**Candida albicans CTR1 – Copper transport protein CTR1**

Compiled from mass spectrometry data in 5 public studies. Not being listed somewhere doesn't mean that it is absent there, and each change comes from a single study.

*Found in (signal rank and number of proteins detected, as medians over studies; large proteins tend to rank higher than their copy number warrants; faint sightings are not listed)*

cultured cells — rank 230 of 3600 (3 studies, 220 to 2300)
bone marrow-derived macrophages (Mus musculus with Candida albicans) — rank 640 of 9300 (1 study)

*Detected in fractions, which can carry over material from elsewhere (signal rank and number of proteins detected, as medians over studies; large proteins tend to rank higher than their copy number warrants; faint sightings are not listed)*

cultured cells, mitochondria — rank 250 of 2000 (1 study)

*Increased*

Candida albicans SC5314 cells | Spider medium vs YNB minimal medium | 21× (n=4)

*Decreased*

Candida albicans cells | 60 min copper stress vs before copper, wild type | 2.2× (n=2)